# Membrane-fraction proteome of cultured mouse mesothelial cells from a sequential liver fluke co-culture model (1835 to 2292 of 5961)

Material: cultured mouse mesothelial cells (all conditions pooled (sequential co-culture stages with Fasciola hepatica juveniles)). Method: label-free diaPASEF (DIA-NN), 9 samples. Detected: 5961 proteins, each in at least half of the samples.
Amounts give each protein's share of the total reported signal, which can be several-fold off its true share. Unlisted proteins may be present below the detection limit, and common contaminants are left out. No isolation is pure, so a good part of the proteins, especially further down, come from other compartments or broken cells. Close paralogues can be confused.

Vta1: 100 ppm, annotated in: cytoplasm and endosome membrane; Gfm2: 100 ppm, annotated in: mitochondrion; Psma2: 100 ppm, annotated in: cytoplasm and nucleus; Ik: 100 ppm, annotated in: nucleus and nucleoplasm; Lsm2: 100 ppm, annotated in: nucleus; Abca1: 99 ppm, annotated in: cell membrane and endosome; Os9: 99 ppm, annotated in: endoplasmic reticulum; Tnpo1: 99 ppm, annotated in: cytoplasm and nucleus; Arpc5l: 99 ppm, annotated in: cytoplasm and cytoskeleton.
Twf1: 99 ppm, annotated in: cytoplasm and cytoskeleton; Vamp7: 99 ppm, annotated in: cytoplasmic vesicle and secretory vesicle membrane; Fkbp7: 99 ppm, annotated in: endoplasmic reticulum; Uchl5: 99 ppm, annotated in: cytoplasm and nucleus; Rbm15: 99 ppm, annotated in: nucleus and nucleoplasm; Rrp1: 99 ppm, annotated in: nucleus and nucleolus; Gnl3: 99 ppm, annotated in: nucleus and nucleolus; Mrpl49: 99 ppm, annotated in: mitochondrion; Iqgap2: 98 ppm.
Samhd1: 98 ppm, annotated in: nucleus and chromosome; Supv3l1: 98 ppm, annotated in: nucleus and mitochondrion; Gcsh: 98 ppm, annotated in: mitochondrion; Arf2: 98 ppm, annotated in: Golgi; Q9CWB7 (Glutaredoxin-like protein C5orf63 homolog): 98 ppm; Sltm: 98 ppm, annotated in: nucleus; Uba1y/Uba1: 98 ppm; Spns1: 97 ppm, annotated in: lysosome; Dis3: 97 ppm, annotated in: cytoplasm and nucleus.
Ndufb8: 97 ppm, annotated in: mitochondrion; Eif3m: 97 ppm, annotated in: cytoplasm; Gspt2/Gspt1: 97 ppm, annotated in: cytoplasm; Derl2: 97 ppm, annotated in: endoplasmic reticulum; Marf1: 97 ppm, annotated in: peroxisome; Nifk: 97 ppm, annotated in: nucleus and nucleolus; Metap1: 97 ppm, annotated in: cytoplasm; Rbm28: 97 ppm, annotated in: nucleus and nucleolus; Golga5: 97 ppm, annotated in: Golgi.
Cds2: 97 ppm, annotated in: endoplasmic reticulum; Rsu1: 96 ppm; Add1: 96 ppm, annotated in: cytoplasm and cytoskeleton; Chid1: 96 ppm, annotated in: secreted and lysosome; Gpi: 96 ppm, annotated in: cytoplasm and secreted; Ddx56: 96 ppm, annotated in: nucleus and nucleolus; Wdr75: 96 ppm, annotated in: nucleus and nucleolus; Nop10: 96 ppm, annotated in: nucleus and nucleolus; Eea1: 96 ppm, annotated in: cytoplasm and early endosome membrane.
Lyplal1: 96 ppm, annotated in: cytoplasm and cytosol; Rprd1b: 96 ppm, annotated in: nucleus; Hspa2: 96 ppm, annotated in: cytoplasm and cytoskeleton; Slmap: 96 ppm, annotated in: cell membrane and sarcolemma; Cers6: 96 ppm, annotated in: endoplasmic reticulum; Afg3l1: 96 ppm, annotated in: mitochondrion; Anxa11: 96 ppm, annotated in: cytoplasm and melanosome; Acsl1: 95 ppm, annotated in: mitochondrion and peroxisome; Akap11: 95 ppm.
Nt5c3a: 95 ppm, annotated in: cytoplasm; Bckdk: 95 ppm, annotated in: mitochondrion; Thnsl1: 95 ppm; Cask: 95 ppm, annotated in: nucleus and cytoplasm; Lpcat4: 95 ppm, annotated in: endoplasmic reticulum; Mlycd: 95 ppm, annotated in: cytoplasm and mitochondrion; Hacl1: 95 ppm, annotated in: peroxisome; Mdn1: 94 ppm; Agpat4: 94 ppm, annotated in: endoplasmic reticulum.
Emc4: 94 ppm, annotated in: endoplasmic reticulum; Fars2: 94 ppm, annotated in: mitochondrion; Ccdc90b: 94 ppm, annotated in: mitochondrion; Nsun2: 94 ppm, annotated in: nucleus and nucleolus; Romo1: 94 ppm, annotated in: mitochondrion; Cd2bp2: 94 ppm, annotated in: cytoplasm and nucleus; Fastkd2: 94 ppm, annotated in: mitochondrion; Bcap29: 94 ppm, annotated in: endoplasmic reticulum; Pacc1: 94 ppm, annotated in: cell membrane.
Cpsf2: 94 ppm, annotated in: nucleus; Ilkap: 94 ppm, annotated in: cytoplasm; Slc38a7: 94 ppm, annotated in: lysosome and cell projection; Ehd3/Ehd1: 94 ppm, annotated in: recycling endosome membrane and cell membrane; Zc3hav1: 94 ppm, annotated in: cytoplasm and nucleus; Gpd1l: 94 ppm, annotated in: cytoplasm; Cmpk1: 93 ppm, annotated in: nucleus and cytoplasm; Nit2: 93 ppm, annotated in: cytoplasm; Stx4: 93 ppm, annotated in: cell membrane and cell projection.
AW551984: 93 ppm; Hras: 93 ppm, annotated in: cell membrane and Golgi; Surf6: 93 ppm, annotated in: nucleus and nucleoplasm; Comtd1: 93 ppm, annotated in: membrane; Nucb1: 93 ppm, annotated in: Golgi and cytoplasm; Tk2: 93 ppm, annotated in: mitochondrion; Rnaset2a/Rnaset2b: 93 ppm, annotated in: secreted and lysosome; Hspg2: 93 ppm, annotated in: secreted and extracellular space; Cox15: 93 ppm, annotated in: mitochondrion.
Parva: 93 ppm, annotated in: cell junction and focal adhesion; Aldh5a1: 93 ppm, annotated in: mitochondrion; Tcirg1: 92 ppm; Itpr1: 92 ppm, annotated in: endoplasmic reticulum and cytoplasmic vesicle; Ubxn1: 92 ppm, annotated in: cytoplasm; Pomgnt2: 92 ppm, annotated in: endoplasmic reticulum; Srp54: 92 ppm, annotated in: nucleus and cytoplasm; Flnc: 92 ppm, annotated in: cytoplasm and membrane; Banf1: 92 ppm, annotated in: nucleus and chromosome.
Pex3: 92 ppm, annotated in: peroxisome; Fxn: 92 ppm, annotated in: mitochondrion and cytoplasm; Fam177a1: 91 ppm; Slc25a11: 91 ppm, annotated in: mitochondrion; Lclat1: 91 ppm, annotated in: endoplasmic reticulum; Prmt5: 91 ppm, annotated in: cytoplasm and nucleus; Ddx52: 91 ppm, annotated in: nucleus and nucleolus; Pcyox1l: 91 ppm, annotated in: secreted; Map2k1: 91 ppm, annotated in: cytoplasm and cytoskeleton.
Gulp1: 91 ppm, annotated in: cytoplasm; Txnrd2: 91 ppm, annotated in: mitochondrion; Csde1: 91 ppm, annotated in: cytoplasm and stress granule; Ugt1a7: 91 ppm, annotated in: endoplasmic reticulum; Stard3nl: 91 ppm, annotated in: late endosome membrane; Yipf4: 91 ppm, annotated in: Golgi; Emc6: 90 ppm, annotated in: endoplasmic reticulum; Dpm1: 90 ppm, annotated in: endoplasmic reticulum; Srp72: 90 ppm.
Pdcd6ip: 90 ppm, annotated in: cytoplasm and cytosol; Nemp1: 90 ppm, annotated in: nucleus; Smc2: 90 ppm, annotated in: nucleus and cytoplasm; Aip: 90 ppm, annotated in: cytoplasm; Tmem223: 90 ppm, annotated in: mitochondrion; Gfer: 90 ppm, annotated in: mitochondrion; Alg5: 90 ppm, annotated in: endoplasmic reticulum; Prcp: 90 ppm, annotated in: lysosome; Dag1: 90 ppm, annotated in: secreted and extracellular space.
Abhd12: 90 ppm, annotated in: endoplasmic reticulum and mitochondrion; Rab22a: 90 ppm, annotated in: endosome membrane and cell membrane; Fam20b: 90 ppm, annotated in: Golgi; Dock7: 90 ppm, annotated in: cell projection and axon; Mrps11: 90 ppm, annotated in: mitochondrion; Aldh3a2: 89 ppm, annotated in: membrane and microsome membrane; Psmb3: 89 ppm, annotated in: cytoplasm and nucleus; Rbmx2: 89 ppm, annotated in: nucleus; Slc12a4: 89 ppm, annotated in: cell membrane.
Atpaf1: 89 ppm, annotated in: mitochondrion; Atpaf2: 89 ppm, annotated in: mitochondrion; Usp10: 89 ppm, annotated in: cytoplasm and nucleus; Pfas: 89 ppm, annotated in: cytoplasm; Ncapd2: 89 ppm, annotated in: nucleus and cytoplasm; Hacd3: 89 ppm, annotated in: endoplasmic reticulum; Chtop: 89 ppm, annotated in: nucleus and nucleolus; Tfip11: 89 ppm, annotated in: cytoplasm and nucleus; Cox17: 89 ppm, annotated in: mitochondrion and cytoplasm.
Ech1: 89 ppm, annotated in: mitochondrion and peroxisome; Imp3: 89 ppm, annotated in: nucleus and nucleolus; Aars1: 88 ppm, annotated in: cytoplasm and nucleus; Ythdc1: 88 ppm, annotated in: nucleus; Abt1: 88 ppm, annotated in: nucleus and nucleolus; Rras2: 88 ppm, annotated in: cell membrane and Golgi; Ipo4: 88 ppm, annotated in: cytoplasm and nucleus; Idh1: 88 ppm, annotated in: cytoplasm and cytosol; Znrd2: 88 ppm, annotated in: cytoplasm.
Agps: 88 ppm, annotated in: peroxisome; Pi4ka: 88 ppm, annotated in: cytoplasm and cell membrane; Lamtor3: 88 ppm, annotated in: late endosome membrane; Plxnb2: 88 ppm, annotated in: cell membrane; Ndufa5: 88 ppm, annotated in: mitochondrion; Lamtor1: 88 ppm, annotated in: lysosome and late endosome membrane; Snx6: 88 ppm, annotated in: early endosome membrane and cytoplasmic vesicle; Polr2e: 88 ppm, annotated in: nucleus and nucleolus; P3h3: 87 ppm, annotated in: endoplasmic reticulum.
Vma12: 87 ppm, annotated in: cytoplasmic vesicle and copi-coated vesicle membrane; Src: 87 ppm, annotated in: cell membrane and mitochondrion; Nasp: 87 ppm, annotated in: cytoplasm and nucleus; Rida: 87 ppm, annotated in: cytoplasm and nucleus; Supt16h: 87 ppm, annotated in: nucleus and chromosome; Chmp4b: 87 ppm, annotated in: cytoplasm and cytosol; Glce: 87 ppm, annotated in: Golgi; Srxn1: 87 ppm, annotated in: cytoplasm; Ndufa2: 87 ppm, annotated in: mitochondrion.
Erg28: 87 ppm, annotated in: endoplasmic reticulum; Trip11: 87 ppm; Pik3c2a: 87 ppm, annotated in: cell membrane and cytoplasmic vesicle; Hs2st1: 87 ppm, annotated in: Golgi; Safb2: 87 ppm, annotated in: cytoplasm and nucleus; Pdk1: 87 ppm, annotated in: mitochondrion; Coq9: 87 ppm, annotated in: mitochondrion; Capg: 87 ppm, annotated in: nucleus and cytoplasm; Clint1: 87 ppm, annotated in: cytoplasm and perinuclear region.
Vps33a: 87 ppm, annotated in: cytoplasmic vesicle and late endosome membrane; Kif5a/Kif5b: 87 ppm, annotated in: cytoplasm and perinuclear region; Wdr5: 87 ppm, annotated in: nucleus; Lsm12: 87 ppm, annotated in: cytoplasm; Vps45: 86 ppm, annotated in: Golgi and endosome membrane; Gcn1: 86 ppm, annotated in: cytoplasm; St3gal1: 86 ppm, annotated in: Golgi and secreted; Tex10: 86 ppm, annotated in: nucleus and nucleolus; Tmem165: 86 ppm, annotated in: Golgi.
Btf3: 86 ppm, annotated in: cytoplasm and nucleus; Pdia5: 86 ppm, annotated in: endoplasmic reticulum; Htatip2: 86 ppm, annotated in: cytoplasm; Mtx2: 86 ppm, annotated in: mitochondrion; Acox3: 86 ppm, annotated in: peroxisome; Cpt1a: 86 ppm, annotated in: mitochondrion; Smc1a: 86 ppm, annotated in: nucleus and chromosome; Eif2s2: 86 ppm, annotated in: cytoplasm and cytosol; Txndc15: 86 ppm, annotated in: cell projection and cilium membrane.
Abcb6: 86 ppm, annotated in: cell membrane and mitochondrion; Bud31: 86 ppm, annotated in: nucleus; Cstf3: 86 ppm, annotated in: nucleus; Paf1: 86 ppm, annotated in: nucleus; Manf: 86 ppm, annotated in: secreted and endoplasmic reticulum; Rp2: 86 ppm, annotated in: cell membrane and cell projection; Cdc73: 85 ppm, annotated in: nucleus; Lpl: 85 ppm, annotated in: cell membrane and secreted; Slc12a2: 85 ppm, annotated in: basolateral cell membrane.
Serpinb6b: 85 ppm; Rcc2: 85 ppm, annotated in: nucleus and nucleolus; Ddx49: 85 ppm, annotated in: nucleus and nucleolus; Dpysl4: 85 ppm, annotated in: cytoplasm; Septin5: 85 ppm, annotated in: cytoplasm and cytoskeleton; Cnnm3: 85 ppm, annotated in: cell membrane; Ndufab1: 85 ppm, annotated in: mitochondrion; Ppic: 85 ppm, annotated in: cytoplasm; Dr1: 85 ppm, annotated in: nucleus.
Sco1: 85 ppm, annotated in: mitochondrion; Aldh1a1: 85 ppm, annotated in: cytoplasm and cytosol; Cfl2: 85 ppm, annotated in: nucleus and cytoplasm; Pds5a: 85 ppm, annotated in: nucleus; Ptgfrn: 85 ppm, annotated in: endoplasmic reticulum and Golgi; Gpc6: 85 ppm, annotated in: cell membrane and secreted; Ywhag: 85 ppm, annotated in: cytoplasm and cytosol; Dguok: 85 ppm, annotated in: mitochondrion and cytoplasm; Vbp1: 85 ppm, annotated in: cytoplasm and nucleus.
Necap2: 85 ppm, annotated in: cytoplasmic vesicle and clathrin-coated vesicle membrane; Trip12: 84 ppm, annotated in: nucleus and nucleoplasm; Rhot1: 84 ppm, annotated in: mitochondrion; Sf3b4: 84 ppm, annotated in: nucleus; Wdr33: 84 ppm, annotated in: nucleus; Mob1b/Mob1a: 84 ppm, annotated in: cytoplasm and nucleus; Exosc10: 84 ppm, annotated in: cytoplasm and nucleus; Me1: 84 ppm, annotated in: cytoplasm; Luc7l3: 84 ppm, annotated in: nucleus.
Mrpl10: 84 ppm, annotated in: mitochondrion; Gstm1: 84 ppm, annotated in: cytoplasm; Dhfr: 84 ppm, annotated in: mitochondrion and cytoplasm; Flot2: 84 ppm, annotated in: cell membrane and membrane; Ugt1a6: 84 ppm, annotated in: microsome and endoplasmic reticulum; Atp6v1d: 84 ppm, annotated in: membrane and cytoplasmic vesicle; Snx27: 84 ppm, annotated in: early endosome membrane and cytoplasm; Psme2: 84 ppm; Gnl2: 83 ppm, annotated in: nucleus and nucleolus.
Rbm4b: 83 ppm, annotated in: nucleus and nucleolus; Jagn1: 83 ppm, annotated in: endoplasmic reticulum; Wtap: 83 ppm, annotated in: nucleus and nucleoplasm; Vac14: 83 ppm, annotated in: endosome membrane and microsome membrane; Cdv3: 83 ppm, annotated in: cytoplasm; Preb: 83 ppm, annotated in: endoplasmic reticulum and nucleus; Hmgcs1: 83 ppm, annotated in: cytoplasm; Pcnp: 83 ppm, annotated in: nucleus; Osbpl8: 83 ppm, annotated in: endoplasmic reticulum and nucleus.
Dpy19l1: 82 ppm, annotated in: endoplasmic reticulum; Gpt2: 82 ppm; Clpb: 82 ppm, annotated in: mitochondrion; Slc44a2: 82 ppm, annotated in: cell membrane and mitochondrion; Tbl3: 82 ppm, annotated in: nucleus and nucleolus; Vti1b: 82 ppm, annotated in: early endosome membrane and late endosome membrane; Klc2: 82 ppm, annotated in: cytoplasm and cytoskeleton; Adsl: 82 ppm; Pqbp1: 82 ppm, annotated in: nucleus and cytoplasmic granule.
Rbpms: 82 ppm, annotated in: nucleus and cytoplasm; Aatf: 82 ppm, annotated in: nucleus and nucleolus; Hint2: 82 ppm, annotated in: mitochondrion; Tjp1: 82 ppm, annotated in: cell membrane and cell junction; Rbx1: 82 ppm, annotated in: cytoplasm and nucleus; Extl2: 82 ppm, annotated in: endoplasmic reticulum; Bag6: 82 ppm, annotated in: cytoplasm and cytosol; Eloc: 82 ppm, annotated in: nucleus; Ndc1: 82 ppm, annotated in: nucleus and nuclear pore complex.
Polr1b: 82 ppm, annotated in: nucleus and nucleolus; Scamp5: 82 ppm, annotated in: cell membrane and Golgi; Vps13c: 81 ppm, annotated in: mitochondrion and lipid droplet; Wdfy1: 81 ppm, annotated in: early endosome; Anp32b: 81 ppm, annotated in: nucleus; Lamtor2: 81 ppm, annotated in: late endosome membrane and lysosome; Alg10b: 81 ppm, annotated in: endoplasmic reticulum; Dhx36: 81 ppm, annotated in: nucleus and cytoplasm; Oxsr1: 81 ppm, annotated in: cytoplasm.
Mrps14: 81 ppm, annotated in: mitochondrion; Agpat1: 81 ppm, annotated in: endoplasmic reticulum; Elac2: 81 ppm, annotated in: mitochondrion and nucleus; Timm10b: 81 ppm, annotated in: mitochondrion; Lsm7: 81 ppm, annotated in: nucleus; Coa6: 81 ppm, annotated in: mitochondrion; Tmem11: 81 ppm, annotated in: mitochondrion; Pdp2: 81 ppm, annotated in: mitochondrion; Rock2: 81 ppm, annotated in: cytoplasm and cell membrane.
Gsk3b: 80 ppm, annotated in: cytoplasm and nucleus; Tmem209: 80 ppm, annotated in: membrane and nucleus; Dcaf1: 80 ppm, annotated in: cytoplasm and nucleus; Clptm1l: 80 ppm, annotated in: endoplasmic reticulum; Pptc7: 80 ppm, annotated in: mitochondrion; Dctn1: 80 ppm, annotated in: cytoplasm and cytoskeleton; Gorasp2: 80 ppm, annotated in: Golgi and endoplasmic reticulum; Epdr1: 80 ppm, annotated in: lysosome and secreted; Spout1: 80 ppm, annotated in: cytoplasm and cytoskeleton.
Emg1: 80 ppm, annotated in: nucleus and nucleolus; Prkar2a: 80 ppm, annotated in: cytoplasm and cell membrane; Smpd1: 80 ppm, annotated in: lysosome and lipid droplet; Plrg1: 80 ppm, annotated in: nucleus; Gclm: 80 ppm; Ogt: 80 ppm, annotated in: cytoplasm and nucleus; Tcerg1: 80 ppm, annotated in: nucleus; Dnaja1: 80 ppm, annotated in: membrane and cytoplasm; Fkbp14: 79 ppm, annotated in: endoplasmic reticulum.
Rpa2: 79 ppm, annotated in: nucleus and pml body; Mapk3: 79 ppm, annotated in: cytoplasm and nucleus; Trabd: 79 ppm; Sugp1: 79 ppm, annotated in: nucleus; Mtdh: 79 ppm, annotated in: endoplasmic reticulum and nucleus; Mrps6: 79 ppm, annotated in: mitochondrion; Sdhaf3: 79 ppm, annotated in: mitochondrion; Mad2l1: 79 ppm, annotated in: nucleus and chromosome; Xrcc1: 79 ppm, annotated in: nucleus and chromosome.
Med15: 79 ppm, annotated in: cytoplasm and nucleus; Marcks: 79 ppm, annotated in: cell membrane and cytoplasm; Psmd4: 79 ppm; Acadvl: 79 ppm, annotated in: mitochondrion; Rbm5: 78 ppm, annotated in: nucleus; Glyr1: 78 ppm, annotated in: nucleus and chromosome; Smim20: 78 ppm, annotated in: mitochondrion and secreted; Rusf1: 78 ppm, annotated in: membrane; Lgals8: 78 ppm, annotated in: cytoplasmic vesicle and cytoplasm.
Atp5mg: 78 ppm, annotated in: mitochondrion; Senp3: 78 ppm, annotated in: nucleus and nucleolus; Hacd2: 78 ppm, annotated in: endoplasmic reticulum; Add3: 78 ppm, annotated in: cytoplasm and cytoskeleton; Prp4k: 78 ppm, annotated in: nucleus and chromosome; Sars1: 78 ppm, annotated in: cytoplasm and nucleus; Pip4p2: 78 ppm, annotated in: late endosome membrane and lysosome; Pigu: 78 ppm, annotated in: endoplasmic reticulum; Bax: 78 ppm, annotated in: mitochondrion and cytoplasm.
Vma22: 78 ppm, annotated in: endosome and lysosome; Fyco1: 78 ppm, annotated in: cytoplasmic vesicle and autophagosome; Zc3h11a: 78 ppm, annotated in: nucleus; Ahsa1: 78 ppm, annotated in: cytoplasm and cytosol; Abracl: 78 ppm; Ilvbl: 78 ppm, annotated in: endoplasmic reticulum; Znf148: 78 ppm, annotated in: nucleus; Rbm34: 78 ppm, annotated in: nucleus and nucleolus; Eps15: 77 ppm, annotated in: cytoplasm and cell membrane.
Mrpl48: 77 ppm, annotated in: mitochondrion; Psph: 77 ppm, annotated in: cytoplasm and cytosol; Rpusd4: 77 ppm, annotated in: mitochondrion and nucleus; Slc12a7: 77 ppm, annotated in: cell membrane; Smtn: 77 ppm, annotated in: cytoplasm and cytoskeleton; Tmem160: 77 ppm, annotated in: mitochondrion; Gss: 77 ppm; Ndufb9: 77 ppm, annotated in: mitochondrion; Ctr9: 77 ppm, annotated in: nucleus.
Sf3b5: 77 ppm, annotated in: nucleus; Rmdn3: 77 ppm, annotated in: mitochondrion and cytoplasm; Mtnd1: 77 ppm, annotated in: mitochondrion; Obscn: 77 ppm, annotated in: cytoplasm and myofibril; Ubxn2b: 77 ppm, annotated in: nucleus and cytoplasm; Mrpl32: 77 ppm, annotated in: mitochondrion; Kcnab2: 77 ppm, annotated in: cytoplasm and membrane; Rrp1b: 77 ppm, annotated in: nucleus and nucleolus; Timm21: 76 ppm, annotated in: mitochondrion.
Agpat2: 76 ppm, annotated in: endoplasmic reticulum; Maoa: 76 ppm, annotated in: mitochondrion; Mfn2: 76 ppm, annotated in: mitochondrion; Synm: 76 ppm, annotated in: cytoplasm and cytoskeleton; Nedd8: 76 ppm, annotated in: nucleus; Rbm26: 76 ppm; Acaca: 76 ppm, annotated in: cytoplasm and cytosol; Gps1: 76 ppm, annotated in: cytoplasm and nucleus; Mgat2: 76 ppm, annotated in: Golgi.
Smpd4: 76 ppm, annotated in: endoplasmic reticulum and Golgi; Tubg1: 76 ppm, annotated in: cytoplasm and cytoskeleton; Decr2: 76 ppm, annotated in: peroxisome; Eif4g3: 76 ppm; Ntmt1: 76 ppm, annotated in: nucleus; Syne3: 76 ppm, annotated in: nucleus and rough endoplasmic reticulum; Vars1: 76 ppm; Galc: 76 ppm, annotated in: lysosome; Pdpr: 76 ppm, annotated in: mitochondrion.
Ppp1r12a: 75 ppm, annotated in: cytoplasm and cytoskeleton; Itm2b: 75 ppm, annotated in: Golgi and cell membrane; Ndufa3: 75 ppm, annotated in: mitochondrion; Wdr74: 75 ppm, annotated in: nucleus and nucleolus; Cluh: 75 ppm, annotated in: cytoplasm and cytoplasmic granule; Fut11: 75 ppm, annotated in: endoplasmic reticulum; Yipf3: 75 ppm, annotated in: cell membrane and Golgi; Prkaa1: 75 ppm, annotated in: cytoplasm and nucleus; Parl: 75 ppm, annotated in: mitochondrion and nucleus.
Nhp2: 75 ppm, annotated in: nucleus and nucleolus; Naxd: 75 ppm, annotated in: mitochondrion; Ccz1: 74 ppm, annotated in: lysosome; Acad8: 74 ppm, annotated in: mitochondrion; Chchd1: 74 ppm, annotated in: mitochondrion and nucleus; Mak16: 74 ppm, annotated in: nucleus and nucleolus; Stmn1: 74 ppm, annotated in: cytoplasm and cytoskeleton; Akap1: 74 ppm, annotated in: mitochondrion and endoplasmic reticulum; Lta4h: 74 ppm, annotated in: cytoplasm.
Pttg1ip: 74 ppm, annotated in: cell membrane and cytoplasm; Ppp1cc: 74 ppm, annotated in: cytoplasm and nucleus; Zdhhc20: 74 ppm, annotated in: Golgi and cell membrane; Sirt5: 74 ppm, annotated in: mitochondrion and cytoplasm; Mrps2: 74 ppm, annotated in: mitochondrion; Cdc42bpb: 74 ppm, annotated in: cytoplasm and cell membrane; Smc4: 74 ppm, annotated in: nucleus and cytoplasm; Nvl: 74 ppm, annotated in: nucleus and nucleolus; Acat2: 74 ppm, annotated in: cytoplasm and cytosol.
Acsl3: 73 ppm, annotated in: mitochondrion and peroxisome; Fbxl2/Fbxl20: 73 ppm, annotated in: membrane; Wdr77: 73 ppm, annotated in: nucleus and cytoplasm; L2hgdh: 73 ppm, annotated in: mitochondrion; Ylpm1: 73 ppm, annotated in: nucleus; Pars2: 73 ppm, annotated in: mitochondrion; Acad11: 73 ppm, annotated in: peroxisome and mitochondrion; Acp6: 73 ppm, annotated in: mitochondrion; Exosc9: 73 ppm, annotated in: cytoplasm and nucleus.
Elavl2: 73 ppm; Psip1: 73 ppm, annotated in: nucleus; Nsun5: 73 ppm, annotated in: nucleus and nucleolus; Snx1: 73 ppm, annotated in: endosome membrane and Golgi; Rragb/Rraga: 73 ppm, annotated in: cytoplasm and lysosome; Fam210a: 73 ppm, annotated in: membrane and mitochondrion; Rpf1: 73 ppm, annotated in: nucleus and nucleolus; Copg1: 73 ppm, annotated in: cytoplasm and cytosol; Esf1: 73 ppm, annotated in: nucleus and nucleolus.
Mvp: 73 ppm, annotated in: cytoplasm and nucleus; Polr1a: 73 ppm, annotated in: nucleus and nucleolus; Parp12: 73 ppm, annotated in: nucleus and Golgi; Tmem129: 73 ppm, annotated in: endoplasmic reticulum; Bles03: 73 ppm; Stx8: 73 ppm, annotated in: membrane; Glo1: 73 ppm; Cuta: 73 ppm; Pam: 73 ppm, annotated in: cytoplasmic vesicle and secretory vesicle membrane.
Serhl: 73 ppm, annotated in: cytoplasm and perinuclear region; Cisd1: 72 ppm, annotated in: mitochondrion; Tmem259: 72 ppm, annotated in: endoplasmic reticulum; Chmp3: 72 ppm, annotated in: cytoplasm and cytosol; Alg11: 72 ppm, annotated in: endoplasmic reticulum; Carm1: 72 ppm, annotated in: nucleus and cytoplasm; Alg2: 72 ppm, annotated in: endoplasmic reticulum; Pwp1: 72 ppm, annotated in: nucleus and nucleolus; Atxn10: 72 ppm, annotated in: cytoplasm and perinuclear region.
Nxf1: 72 ppm, annotated in: nucleus and nucleoplasm; Utp11: 72 ppm, annotated in: nucleus and nucleolus; Prepl: 72 ppm, annotated in: cytoplasm and cytosol; Cryz: 72 ppm, annotated in: cytoplasm; Adk: 72 ppm, annotated in: nucleus and cytoplasm; Sptb/Sptbn1: 72 ppm, annotated in: cytoplasm and cytoskeleton; Lmnb1: 72 ppm, annotated in: nucleus; Rab29: 72 ppm, annotated in: cell membrane and cytoplasm; Cbr4: 72 ppm, annotated in: mitochondrion.
Pigt: 72 ppm, annotated in: endoplasmic reticulum; Nudt9: 72 ppm, annotated in: mitochondrion; Exoc8: 72 ppm, annotated in: cytoplasm and perinuclear region; Taf15: 72 ppm; Ctps1: 72 ppm, annotated in: cytoplasm and cytosol; Tmem101: 72 ppm, annotated in: membrane; Cope: 72 ppm, annotated in: cytoplasm and Golgi; RtcA: 72 ppm, annotated in: nucleus and nucleoplasm.